Cer 20:1;O2/26:0

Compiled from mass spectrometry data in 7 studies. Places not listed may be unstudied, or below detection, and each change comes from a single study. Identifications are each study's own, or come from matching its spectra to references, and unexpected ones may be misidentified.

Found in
• blood plasma (Mus musculus) [3 studies]
• blood plasma (Homo sapiens) [1 study]
• feces (Mus musculus) [1 study]
• heart (Mus musculus) [1 study]
• lung (Mus musculus) [1 study]
• heart ventricle (Mus musculus) [1 study]

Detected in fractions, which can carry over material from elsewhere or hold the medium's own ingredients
• kidney cortex, mitochondria (Rattus norvegicus) [1 study]